# GDP-L-fucose synthase (fcl) in Akkermansia muciniphila

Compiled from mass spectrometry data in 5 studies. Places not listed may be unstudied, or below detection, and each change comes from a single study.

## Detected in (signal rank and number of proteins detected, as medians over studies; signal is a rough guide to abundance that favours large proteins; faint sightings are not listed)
cultured cells [no. 620 of 1400 (3 studies, 580 to 890)]
feces (Mus musculus with Bacteroides caecimuris with Akkermansia muciniphila) [no. 2600 of 3900 (1 study)]

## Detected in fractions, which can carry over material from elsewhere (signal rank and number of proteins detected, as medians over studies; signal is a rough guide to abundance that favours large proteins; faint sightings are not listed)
cultured cells, extracellular vesicles [no. 160 of 1200 (1 study)]

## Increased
added Akkermansia muciniphila vs Bacteroides caecimuris alone, in control mice, in feces of gnotobiotic mice colonized with Bacteroides caecimuris: quantified only in wild type, +Akkermansia (n=6)
added Akkermansia muciniphila vs Bacteroides caecimuris alone, in Hsp60-deleted mice, in feces of gnotobiotic mice colonized with Bacteroides caecimuris: quantified only in Hsp60 deletion, +Akkermansia (n=6)